**Homo sapiens PRPF40A Pre-mRNA-processing factor 40 homolog A [O75400] (entries 1 to 230 of 923)**

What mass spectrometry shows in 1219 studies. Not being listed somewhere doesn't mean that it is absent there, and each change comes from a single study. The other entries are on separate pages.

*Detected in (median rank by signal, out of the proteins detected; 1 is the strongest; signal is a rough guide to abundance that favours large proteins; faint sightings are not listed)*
NALM-6 cells  rank 300 of 8100 (1 study)
embryoid bodies  rank 310 of 7200 (1 study)
iPSC-derived neural cells  rank 360 of 8300 (1 study)
HLE-B3 cells  rank 280 of 4600 (1 study)
U1 cells (Homo sapiens with Human immunodeficiency virus 1)  rank 330 of 6400 (1 study)
astrocytes (Homo sapiens with Human immunodeficiency virus 1 with Severe acute respiratory syndrome coronavirus 2)  rank 310 of 5600 (1 study)
OV231 cells  rank 360 of 7200 (1 study)
iPSC-derived neuronal cells  rank 390 of 7600 (1 study)
TEX cells  rank 390 of 6800 (1 study)
cancer cell lines  rank 420 of 6900 (2 studies, 280 to 560)
astrocytes (Homo sapiens with Severe acute respiratory syndrome coronavirus 2)  rank 380 of 5600 (1 study)
SNU-C5 cells (Homo sapiens with Escherichia coli)  rank 490 of 9100 (1 study)
vertebra bone marrow  rank 390 of 5400 (1 study)
Huh7 cells (Homo sapiens with MERS coronavirus)  rank 440 of 6900 (1 study)
SNU-C5 cells  rank 480 of 8000 (1 study)
JJN-3 cells  rank 520 of 8400 (1 study)
SF188 cells  rank 300 of 2800 (1 study)
CHP-212 cells  rank 260 of 1900 (1 study)
RC-K8 cells  rank 520 of 7800 (1 study)
THP-1 macrophages (Homo sapiens with Vaccinia virus)  rank 510 of 7200 (1 study)
Hep3B2.1-7 cells  rank 490 of 6600 (1 study)
lymphoma cell lines  rank 580 of 9100 (1 study)
KM12 cells  rank 450 of 5500 (2 studies, 290 to 600)
breast cell lines  rank 300 of 2300 (1 study)
fibroblasts (Homo sapiens with Human betaherpesvirus 5)  rank 520 of 6900 (1 study)
N/TERT-1 keratinocytes  rank 520 of 6900 (1 study)
GP2d cells  rank 500 of 6200 (1 study)
KM12L4a cells  rank 480 of 5600 (1 study)
ovarian clear cell carcinoma cells  rank 510 of 6100 (1 study)
GSC456 glioblastoma stem cells  rank 540 of 7000 (1 study)
1321N1 cells  rank 680 of 11000 (1 study)
pelvis  rank 480 of 5400 (1 study)
T-ALL cells  rank 460 of 4800 (2 studies, 410 to 500)
MCF7 and T47D cells  rank 570 of 7400 (1 study)
K029A cells  rank 540 of 6600 (1 study)
pericytes (Homo sapiens with Severe acute respiratory syndrome coronavirus 2)  rank 550 of 6500 (1 study)
proximal tubular epithelial cells  rank 550 of 6400 (1 study)
PEO1 cells  rank 540 of 6300 (1 study)
MDA-MB-435 cells  rank 320 of 2000 (1 study)
Huh7 cells (Homo sapiens with SARS coronavirus)  rank 560 of 6500 (1 study)
KMS-34 cells  rank 480 of 4700 (1 study)
Hs 578T cells  rank 540 of 5600 (2 studies, 490 to 580)
293T cells (Homo sapiens with Severe acute respiratory syndrome coronavirus 2)  rank 630 of 7600 (1 study)
vertebra  rank 550 of 5700 (1 study)
pericytes (Homo sapiens with Human immunodeficiency virus 1 with Severe acute respiratory syndrome coronavirus 2)  rank 590 of 6500 (1 study)
SW1990 cells  rank 610 of 7000 (1 study)
KYSE-270 cells  rank 670 of 8300 (1 study)
MEL202 R625G-DEG cells  rank 660 of 7900 (1 study)
TIG-3 cells  rank 620 of 6700 (1 study)
HaCaT cells (Homo sapiens with Human alphaherpesvirus 1)  rank 580 of 5800 (1 study)
acute myeloid leukemia cells  rank 500 of 4300 (1 study)
1BR3-hTERT cells  rank 660 of 7400 (1 study)
colon cancer cells  rank 620 of 6100 (1 study)
urothelial tumoroids  rank 490 of 3800 (1 study)
BeWo b30 cells  rank 510 of 4000 (1 study)
gastric cancer cell lines  rank 700 of 7500 (1 study)
MAST109 cells  rank 760 of 8700 (1 study)
T2 cells  rank 560 of 4700 (1 study)
Mast97 cells  rank 770 of 8700 (1 study)
prostate cancer organoids  rank 690 of 7100 (1 study)
OCI-Ly1 cells  rank 750 of 7900 (1 study)
SU.86.86 cells  rank 750 of 7900 (1 study)
BT-549 cells  rank 640 of 5900 (4 studies, 520 to 870)
embryonic stem cells  rank 710 of 7100 (6 studies, 480 to 1600)
HMC3 cells  rank 760 of 8100 (2 studies, 440 to 1100)
Flp-In T-REx 293 cells  rank 790 of 8300 (1 study)
1411H cells  rank 400 of 2100 (1 study)
OV81.2 cells  rank 740 of 7200 (1 study)
LS180 cells  rank 910 of 11000 (1 study)
iPSC-derived cardiac cells  rank 730 of 6800 (1 study)
EA.hy926 cells  rank 790 of 7900 (2 studies, 680 to 890)
naive pluripotent stem cells  rank 580 of 4300 (1 study)
COR-L24 cells  rank 820 of 8500 (1 study)
SNU-423 cells  rank 730 of 6600 (1 study)
A673 cells  rank 690 of 5900 (2 studies, 290 to 1100)
A549 cells (Homo sapiens with Human adenovirus C serotype 5)  rank 690 of 5600 (1 study)
pelvis bone marrow  rank 690 of 5500 (1 study)
NCI-H1568 cells  rank 780 of 7200 (1 study)
skin mast cells  rank 500 of 2900 (1 study)
HEL92.1.7 cells  rank 710 of 5800 (1 study)
NCI-H929 cells  rank 860 of 8500 (1 study)
osteosarcoma cells  rank 790 of 7100 (1 study)
OMM2.3 cells  rank 540 of 3300 (1 study)
pancreatic cancer cells  rank 750 of 6300 (3 studies, 730 to 1000)
A-498 cells  rank 820 of 7400 (1 study)
Flp-In 293 cells  rank 830 of 7700 (1 study)
KBM-7 cells  rank 830 of 7500 (1 study)
Calu-3 cells (Homo sapiens with Severe acute respiratory syndrome coronavirus 2)  rank 820 of 7400 (4 studies, 600 to 1700)
LM2 cells  rank 820 of 7400 (1 study)
prostate cancer cells  rank 810 of 7100 (3 studies, 370 to 1100)
MM6 cells  rank 740 of 5900 (1 study)
peripheral blood mononuclear cells  rank 750 of 5900 (5 studies, 390 to 2100)
HAP1 cells  rank 820 of 7000 (12 studies, middle half 590 to 1000)
A549-hACE2 cells (Homo sapiens with Severe acute respiratory syndrome coronavirus 2)  rank 800 of 6700 (1 study)
iPSC-derived endothelial cells  rank 810 of 6700 (1 study)
Ewing sarcoma xenograft tumors (Homo sapiens with Mus musculus)  rank 740 of 5600 (1 study)
HEK293T cells (Homo sapiens with Severe acute respiratory syndrome coronavirus 2)  rank 720 of 5200 (1 study)
KCNR cells  rank 930 of 8700 (1 study)
fibroblasts (Homo sapiens with human cytomegalovirus)  rank 810 of 6600 (1 study)
BPH1 cells  rank 400 of 1600 (1 study)
A549-hACE2 cells  rank 820 of 6700 (1 study)
AC16 cells (Homo sapiens with Severe acute respiratory syndrome coronavirus 2)  rank 670 of 4400 (1 study)
VM-Cub-1 cells  rank 500 of 2400 (1 study)
urothelial tumor cells  rank 620 of 3700 (1 study)
cultured breast cell line  rank 850 of 6900 (1 study)
tumor  rank 810 of 6200 (1 study)
pluripotent stem cells  rank 770 of 5600 (1 study)
Huh7 cells (Homo sapiens with Severe acute respiratory syndrome coronavirus 2)  rank 790 of 5900 (2 studies, 620 to 960)
D283 Med cells  rank 1000 of 9600 (1 study)
SIG-M5 cells  rank 790 of 5800 (1 study)
451Lu cells  rank 650 of 4000 (1 study)
HFFF2 cells (Homo sapiens with Human betaherpesvirus 5)  rank 860 of 6800 (1 study)
kidney tubular epithelial cells  rank 1000 of 9200 (1 study)
RS4;11 cells  rank 800 of 5800 (1 study)
LS1034 cells  rank 930 of 7900 (1 study)
EGI-1 cells  rank 800 of 5800 (1 study)
UT-7 cells  rank 800 of 5900 (1 study)
skull bone marrow  rank 690 of 4300 (1 study)
C-28/I2 cells  rank 650 of 3800 (1 study)
U937 cells  rank 810 of 5800 (5 studies, 420 to 1400)
EOL-1 cells  rank 810 of 5900 (1 study)
cervical squamous cell carcinoma cells  rank 860 of 6300 (1 study)
stem cell-derived cerebral organoids  rank 810 of 5600 (1 study)
C-33 A cells  rank 400 of 1400 (1 study)
SK-N-SH cells (Homo sapiens with Severe acute respiratory syndrome coronavirus 2)  rank 740 of 4600 (1 study)
MD55A3 cells  rank 950 of 7700 (1 study)
MKL-1 cells (Homo sapiens with Merkel cell polyomavirus)  rank 680 of 3900 (1 study)
LNCaP AI cells  rank 890 of 6700 (1 study)
neurons  rank 820 of 5800 (1 study)
imBMEP-A cells  rank 650 of 3500 (1 study)
H460 cells  rank 760 of 4800 (2 studies, 740 to 770)
cultured cancer cells  rank 1000 of 8300 (1 study)
hESC-derived organoids  rank 930 of 7200 (1 study)
iPSC-derived retinal pigment epithelium  rank 960 of 7600 (1 study)
iPSC-derived astrocytes (Homo sapiens with JC polyomavirus)  rank 970 of 7600 (1 study)
retinal pigment epithelium  rank 940 of 7100 (1 study)
SW620 cells  rank 900 of 6500 (5 studies, 740 to 1300)
AML cells  rank 860 of 5800 (4 studies, 620 to 1000)
peripheral blood AML blasts  rank 830 of 5500 (1 study)
dermal microvascular endothelial cells  rank 920 of 6700 (2 studies, 520 to 1300)
pericytes  rank 910 of 6500 (1 study)
K562 cells  rank 870 of 5900 (23 studies, middle half 770 to 1100)
SET-2 cells  rank 870 of 5900 (1 study)
neural progenitor cells  rank 860 of 5700 (5 studies, 440 to 1300)
Mono-Mac-6 cells  rank 880 of 6000 (1 study)
BT-20 cells  rank 890 of 6000 (2 studies, 340 to 1400)
KG-1a cells  rank 890 of 6000 (1 study)
OCI-AML2 cells  rank 900 of 6100 (1 study)
Huh7 cells  rank 960 of 7000 (12 studies, middle half 740 to 1100)
iPSC-derived midbrain progenitor cells  rank 940 of 6700 (1 study)
choroid plexus organoids  rank 920 of 6300 (1 study)
mammary epithelial and breast cancer cell lines  rank 760 of 4300 (1 study)
LNCaP-abl cells  rank 500 of 1900 (1 study)
293T cells  rank 850 of 5400 (2 studies, 650 to 1000)
KM12C cells  rank 950 of 6800 (1 study)
A549-ACE2 cells  rank 870 of 5700 (3 studies, 270 to 2000)
A549-ACE2 cells (Homo sapiens with Severe acute respiratory syndrome coronavirus 2)  rank 880 of 5700 (3 studies, 300 to 2100)
testis  rank 720 of 3900 (2 studies, 350 to 1100)
H1299 cells  rank 990 of 7300 (3 studies, 850 to 1100)
low-grade serous ovarian carcinoma cell lines  rank 860 of 5500 (1 study)
skin tumor  rank 940 of 6500 (1 study)
OKF6/TERT1 cells  rank 750 of 4100 (1 study)
SKOV3-IP1 cells  rank 930 of 6300 (1 study)
neuroblastoma cells  rank 610 of 2700 (2 studies, 530 to 680)
iPSC-derived cardioids  rank 790 of 4600 (1 study)
KM12SM cells  rank 960 of 6700 (1 study)
RT-112 cells  rank 590 of 2600 (2 studies, 240 to 950)
induced pluripotent stem cells  rank 980 of 7000 (20 studies, middle half 790 to 1300)
trophectoderm-like cells  rank 1100 of 8600 (1 study)
double-positive cells  rank 900 of 5800 (1 study)
Caco-2 cells (Homo sapiens with Severe acute respiratory syndrome coronavirus 2)  rank 840 of 5100 (4 studies, 730 to 960)
PeTa cells  rank 720 of 3700 (1 study)
PL-21 cells  rank 900 of 5700 (1 study)
CD34+ hematopoietic stem/progenitor cells  rank 1000 of 7000 (1 study)
peripheral blood leukemia cells  rank 900 of 5600 (3 studies, 780 to 910)
HEK293 Flp-In cells  rank 1100 of 8400 (1 study)
Merkel cell carcinoma xenograft tumor (Homo sapiens with Mus musculus)  rank 1200 of 11000 (1 study)
HBLAK cells  rank 590 of 2400 (1 study)
Jurkat cells  rank 950 of 6200 (17 studies, middle half 760 to 1200)
ML-2 cells  rank 920 of 5800 (1 study)
PLB-985 cells  rank 930 of 5900 (1 study)
SW480 cells  rank 990 of 6700 (8 studies, middle half 900 to 1300)
low-grade serous ovarian cancer cells  rank 710 of 3400 (1 study)
SD-1 cells  rank 920 of 5700 (1 study)
OCI-AML5 cells  rank 940 of 5900 (1 study)
giant cell tumor of bone cells  rank 1000 of 7000 (1 study)
HFFF-TERT fibroblasts (Homo sapiens with human cytomegalovirus)  rank 930 of 5800 (1 study)
KG-1 cells  rank 950 of 6000 (1 study)
JeKo-1 cells  rank 910 of 5500 (1 study)
CD4+ T cells  rank 880 of 5200 (4 studies, 470 to 1500)
Calu-3 cells  rank 1100 of 7400 (2 studies, 500 to 1600)
UPMD2 cells  rank 690 of 3200 (1 study)
hematopoietic stem cells  rank 730 of 3500 (1 study)
fibroblasts (Homo sapiens with Murine respirovirus)  rank 1100 of 7300 (1 study)
Ishikawa cells  rank 910 of 5400 (2 studies, 830 to 980)
T24 cells  rank 820 of 4400 (4 studies, 420 to 1300)
cholangiocytes  rank 1100 of 7500 (1 study)
placental villi  rank 710 of 3200 (1 study)
NB4 cells  rank 870 of 4900 (2 studies, 790 to 950)
BLM cells  rank 1100 of 7700 (1 study)
MEG-01 cells  rank 1100 of 7300 (2 studies, 1000 to 1100)
WM239A cells  rank 1100 of 7200 (1 study)
cerebral organoids  rank 930 of 5400 (9 studies, middle half 790 to 990)
Panc 10.05 cells  rank 940 of 5500 (1 study)
HK-2 cells (Homo sapiens with Severe acute respiratory syndrome coronavirus 2)  rank 840 of 4300 (1 study)
SKM-1 cells  rank 990 of 6000 (1 study)
RD cells  rank 1100 of 7700 (2 studies, 990 to 1300)
TT cells  rank 1200 of 8100 (1 study)
cancer-associated fibroblasts  rank 1100 of 6700 (2 studies, 660 to 1400)
SW480 and SW620 cells  rank 780 of 3700 (1 study)
ME-1 cells  rank 980 of 5800 (1 study)
pancreatic stroma  rank 950 of 5300 (1 study)
WaGa cells (Homo sapiens with Merkel cell polyomavirus)  rank 840 of 4200 (1 study)
SK-N-BE(2) cells (Homo sapiens with Human alphaherpesvirus 3)  rank 970 of 5600 (1 study)
LUHMES cells  rank 890 of 4700 (2 studies, 380 to 1400)
LP-1 cells  rank 1200 of 8100 (1 study)
medulloblastoma tumor  rank 1200 of 8300 (1 study)
HCT116 cells  rank 940 of 5100 (34 studies, middle half 730 to 1200)
telencephalic organoids  rank 1000 of 5900 (1 study)
OVCAR-3 cells  rank 1100 of 7300 (3 studies, 570 to 1300)
HEK293T cells  rank 950 of 5200 (47 studies, middle half 760 to 1300)
MV4-11 cells  rank 1100 of 6700 (5 studies, 740 to 1800)
valve interstitial cells  rank 1100 of 7600 (1 study)
SU-DIPGXIII cells  rank 670 of 2600 (1 study)
medulloblastoma  rank 1200 of 7700 (2 studies)
HFFF-TERT fibroblasts  rank 1100 of 6900 (2 studies, 920 to 1300)
ARPE-19 cells  rank 1100 of 6600 (2 studies, 460 to 1700)
CD4+CCR6+ T cells  rank 940 of 5000 (1 study)
intermediate monocytes  rank 850 of 4100 (1 study)
HT-29 cells  rank 1100 of 7100 (6 studies, 760 to 1500)